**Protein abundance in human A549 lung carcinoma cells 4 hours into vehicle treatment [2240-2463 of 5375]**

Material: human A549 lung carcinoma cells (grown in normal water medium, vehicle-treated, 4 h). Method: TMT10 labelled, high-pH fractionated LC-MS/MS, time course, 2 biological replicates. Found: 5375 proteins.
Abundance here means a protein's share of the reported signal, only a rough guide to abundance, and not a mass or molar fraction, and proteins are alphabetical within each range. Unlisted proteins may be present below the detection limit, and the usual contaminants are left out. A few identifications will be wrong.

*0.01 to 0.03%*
Adenylate kinase isoenzyme 6 (AK6); A-kinase anchor protein 8 (AKAP8); Aldo-keto reductase family 1 member D1 (AKR1D1); Aflatoxin B1 aldehyde reductase member 2 (AKR7A2); AMP deaminase 2 (AMPD2); ADP-ribosylation factor GTPase-activating protein 2 (ARFGAP2); Brefeldin A-inhibited guanine nucleotide-exchange protein 2 (ARFGEF2); Rho guanine nucleotide exchange factor 7 (ARHGEF7); Set1/Ash2 histone methyltransferase complex subunit ASH2 (ASH2L); Breast cancer anti-estrogen resistance protein 1 (BCAR1); Mitochondrial chaperone BCS1 (BCS1L).
Biorientation of chromosomes in cell division protein 1-like 1 (BOD1L1); BolA-like protein 2 (BOLA2); Splicing factor C9orf78 (C9orf78); Calcium/calmodulin-dependent protein kinase type II subunit delta (CAMK2D); Copper chaperone for superoxide dismutase (CCS); Complement decay-accelerating factor (CD55); Centromere protein F (CENPF); Cofilin-2 (CFL2); Chromatin assembly factor 1 subunit B (CHAF1B); Chromosome alignment-maintaining phosphoprotein 1 (CHAMP1); Charged multivesicular body protein 5 (CHMP5).
Cytochrome c oxidase assembly factor 6 homolog (COA6); COMM domain-containing protein 4 (COMMD4); Catechol O-methyltransferase (COMT); Coatomer subunit zeta-1 (COPZ1); Casein kinase II subunit beta (CSNK2B); CTP synthase 2 (CTPS2); Cathepsin Z (CTSZ); Spliceosome-associated protein CWC15 homolog (CWC15); Cytochrome P450 2S1 (CYP2S1); Dynactin subunit 3 (DCTN3); D-dopachrome decarboxylase (DDT/DDTL).
ATP-dependent RNA helicase DDX3Y (DDX3Y); Pre-mRNA-splicing factor ATP-dependent RNA helicase PRP16 (DHX38); Dynein axonemal assembly factor 10 (DNAAF10); Dr1-associated corepressor (DRAP1); Endothelin-converting enzyme 1 (ECE1); Eukaryotic translation elongation factor 1 epsilon-1 (EEF1E1); Eukaryotic translation initiation factor 2D (EIF2D); Eukaryotic translation initiation factor 4 gamma 3 (EIF4G3); Gamma-enolase (ENO2); Ephrin type-B receptor 2 (EPHB2); Epsin-1 (EPN1).
Endoplasmic reticulum aminopeptidase 1 (ERAP1); Enhancer of rudimentary homolog (ERH); FAST kinase domain-containing protein 2, mitochondrial (FASTKD2); Fermitin family homolog 1 (FERMT1); FH1/FH2 domain-containing protein 1 (FHOD1); Peptidyl-prolyl cis-trans isomerase FKBP1A (FKBP1A); Formin-binding protein 4 (FNBP4); G3V1K3; Golgi to ER traffic protein 4 homolog (GET4); mRNA export factor GLE1 (GLE1); Golgin subfamily A member 1 (GOLGA1).
Golgi phosphoprotein 3 (GOLPH3); G patch domain-containing protein 4 (GPATCH4); Gephyrin (GPHN); Histone H2B type 2-E (H2BC21/H2BC3/H2BC17/…); HCLS1-binding protein 3 (HS1BP3); Intraflagellar transport protein 74 homolog (IFT74); Integrator complex subunit 3 (INTS3); IST1 homolog (IST1); Pre-mRNA-splicing factor ISY1 homolog (ISY1); Kinesin-like protein KIFC3 (KIFC3); Leucine-rich repeat-containing protein 41 (LRRC41).
Protein LSM12 (LSM12); U6 snRNA-associated Sm-like protein LSm6 (LSM6); Migration and invasion enhancer 1 (MIEN1); rRNA methyltransferase 3, mitochondrial (MRM3); Large ribosomal subunit protein uL13m (MRPL13); Large ribosomal subunit protein bL17m (MRPL17); Large ribosomal subunit protein bL9m (MRPL9); Small ribosomal subunit protein uS2m (MRPS2); Small ribosomal subunit protein uS7m (MRPS7); Protein misato homolog 1 (MSTO1); Myotrophin (MTPN).
Metaxin-1 (MTX1); N-alpha-acetyltransferase 25, NatB auxiliary subunit (NAA25); NEDD8-activating enzyme E1 regulatory subunit (NAE1); Nucleosome assembly protein 1-like 4 (NAP1L4); Nicastrin (NCSTN); NADH dehydrogenase [ubiquinone] 1 beta subcomplex subunit 5, mitochondrial (NDUFB5); Serine/threonine-protein kinase Nek9 (NEK9); RNA-binding protein Nova-2 (NOVA2/NOVA1); NPC intracellular cholesterol transporter 1 (NPC1); Nucleoporin p58/p45 (NUP58); 2'-5'-oligoadenylate synthase 3 (OAS3).
Ornithine aminotransferase, mitochondrial (OAT); Origin recognition complex subunit 3 (ORC3); PALM2-AKAP2 fusion protein (PALM2AKAP2); PCI domain-containing protein 2 (PCID2); Phosphoenolpyruvate carboxykinase [GTP], mitochondrial (PCK2); Choline-phosphate cytidylyltransferase A (PCYT1A); Programmed cell death protein 6 (PDCD6); 2',5'-phosphodiesterase 12 (PDE12); Prefoldin subunit 6 (PFDN6); 6-phosphogluconolactonase (PGLS); Phosphorylated adapter RNA export protein (PHAX).
Pyridoxal phosphate homeostasis protein (PLPBP); Pyridoxine-5'-phosphate oxidase (PNPO); DNA-directed RNA polymerase, mitochondrial (POLRMT); Serine/threonine-protein phosphatase PP1-beta catalytic subunit (PPP1CB); Serine/threonine-protein phosphatase PP1-gamma catalytic subunit (PPP1CC); Neurabin-2 (PPP1R9B); Prolyl endopeptidase-like (PREPL); Proteasome assembly chaperone 1 (PSMG1); Parathymosin (PTMS); Apoptosis-associated speck-like protein containing a CARD (PYCARD); Pyrroline-5-carboxylate reductase 1, mitochondrial (PYCR1).
Partner of Y14 and mago (PYM1); Ras-related protein Rab-21 (RAB21); Rab GTPase-activating protein 1 (RABGAP1); RNA-binding protein 6 (RBM6); RNA-binding protein with serine-rich domain 1 (RNPS1); Reticulon-1 (RTN1); Protein strawberry notch homolog 1 (SBNO1); Translocation protein SEC62 (SEC62); Splicing factor 3B subunit 6 (SF3B6); Pre-mRNA-splicing factor SLU7 (SLU7); Structural maintenance of chromosomes protein 6 (SMC6).
Beta-2-syntrophin (SNTB2); S1 RNA-binding domain-containing protein 1 (SRBD1); Splicing regulatory glutamine/lysine-rich protein 1 (SREK1); Serine/threonine-protein kinase 4 (STK4); Synaptogyrin-2 (SYNGR2); TBC1 domain family member 15 (TBC1D15); Probable tRNA(His) guanylyltransferase (THG1L); Mitochondrial import inner membrane translocase subunit Tim8 B (TIMM8B); Translation machinery-associated protein 7 (TMA7); Transmembrane emp24 domain-containing protein 7 (TMED7/TICAM2); Transmembrane protein 106B (TMEM106B).
Transmembrane protein 33 (TMEM33); Transmembrane protein 70, mitochondrial (TMEM70); Tensin-4 (TNS4); Thyroid receptor-interacting protein 6 (TRIP6); Tubulin gamma-1 chain (TUBG1/TUBG2); SUMO-conjugating enzyme UBC9 (UBE2I); Ubiquitin domain-containing protein UBFD1 (UBFD1); Ubiquitin-fold modifier-conjugating enzyme 1 (UFC1); Ubiquitin carboxyl-terminal hydrolase 11 (USP11); Vacuolar protein sorting-associated protein 33A (VPS33A); WASH complex subunit 4 (WASHC4).
WD repeat-containing protein 26 (WDR26); Y-box-binding protein 3 (YBX3); 3'-5' RNA helicase YTHDC2 (YTHDC2); 14-3-3 protein beta/alpha (YWHAB); Zinc finger CCCH domain-containing protein 4 (ZC3H4).

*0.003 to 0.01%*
L-aminoadipate-semialdehyde dehydrogenase-phosphopantetheinyl transferase (AASDHPPT); Glycogen debranching enzyme (AGL); Methylthioribulose-1-phosphate dehydratase (APIP); Arginine and glutamate-rich protein 1 (ARGLU1); E3 ubiquitin-protein ligase ARIH1 (ARIH1); Branched-chain-amino-acid aminotransferase, mitochondrial (BCAT2); C2 domain-containing protein 5 (C2CD5); F-actin-capping protein subunit alpha-2 (CAPZA2); Coiled-coil domain-containing protein 137 (CCDC137); CD151 antigen (CD151); Lipid scramblase CLPTM1L (CLPTM1L); CCR4-NOT transcription complex subunit 9 (CNOT9); Casein kinase II subunit alpha' (CSNK2A2); Cystatin-B (CSTB).
DCN1-like protein 1 (DCUN1D1); Derlin-1 (DERL1); Very long chain fatty acid elongase 1 (ELOVL1); Elongator complex protein 3 (ELP3); Epidermal growth factor receptor substrate 15 (EPS15); General transcription and DNA repair factor IIH helicase subunit XPD (ERCC2); Protein FAM91A1 (FAM91A1); UDP-glucose 4-epimerase (GALE); Inosine-5'-monophosphate dehydrogenase 1 (IMPDH1); Leucine-rich repeat flightless-interacting protein 2 (LRRFIP2); Core histone macro-H2A.2 (MACROH2A2); Dual specificity mitogen-activated protein kinase kinase 4 (MAP2K4); RNA N(6)-adenosine-methyltransferase METTL16 (METTL16); Large ribosomal subunit protein uL22m (MRPL22).
Large ribosomal subunit protein mL46 (MRPL46); Large ribosomal subunit protein mL49 (MRPL49); Small ribosomal subunit protein mS26 (MRPS26); DNA mismatch repair protein Msh3 (MSH3); c-Myc-binding protein (MYCBP); Gamma-soluble NSF attachment protein (NAPG); NADH dehydrogenase [ubiquinone] 1 alpha subcomplex assembly factor 3 (NDUFAF3); NHL repeat-containing protein 2 (NHLRC2); Nipped-B-like protein (NIPBL); Neuronal cell adhesion molecule (NRCAM); Non-structural maintenance of chromosomes element 4 homolog A (NSMCE4A); Deubiquitinase OTUD6B (OTUD6B); Polyadenylate-binding protein-interacting protein 2 (PAIP2); Protein PALS2 (PALS2).
Pyruvate dehydrogenase protein X component, mitochondrial (PDHX); Phosphoacetylglucosamine mutase (PGM3); GPI-anchor transamidase component PIGT (PIGT); DNA-directed RNA polymerase I subunit RPA34 (POLR1G); Interferon-inducible double-stranded RNA-dependent protein kinase activator A (PRKRA); Pentatricopeptide repeat-containing protein 1, mitochondrial (PTCD1); Tyrosine-protein phosphatase non-receptor type 23 (PTPN23); Ribonucleoprotein PTB-binding 1 (RAVER1); Histone-binding protein RBBP4 (RBBP4); Serine hydrolase RBBP9 (RBBP9); RNA-binding protein 34 (RBM34); RNA-binding protein 8A (RBM8A); REST corepressor 1 (RCOR1); Rho-related GTP-binding protein RhoF (RHOF).
Ribosomal protein eS27-like (RPS27L); RING1 and YY1-binding protein (RYBP); Secretory carrier-associated membrane protein 4 (SCAMP4); Protein SCO2 homolog, mitochondrial (SCO2); SWI/SNF-related matrix-associated actin-dependent regulator of chromatin subfamily D member 1 (SMARCD1); Survival of motor neuron-related-splicing factor 30 (SMNDC1); Small nuclear ribonucleoprotein G (SNRPG/SNRPGP15); Spermatogenesis-associated serine-rich protein 2 (SPATS2); Cytospin-A (SPECC1L); Double-stranded RNA-binding protein Staufen homolog 2 (STAU2); Stromal interaction molecule 1 (STIM1); TATA-binding protein-associated factor 2N (TAF15); TBC1 domain family member 9B (TBC1D9B); THO complex subunit 6 (THOC6).
Tubulin beta-2A chain (TUBB2A/TUBB2B); Ubiquitin-conjugating enzyme E2 C (UBE2C); UBX domain-containing protein 1 (UBXN1); Vacuolar protein sorting-associated protein 28 homolog (VPS28); Vacuolar protein sorting-associated protein 53 homolog (VPS53); pre-mRNA 3' end processing protein WDR33 (WDR33).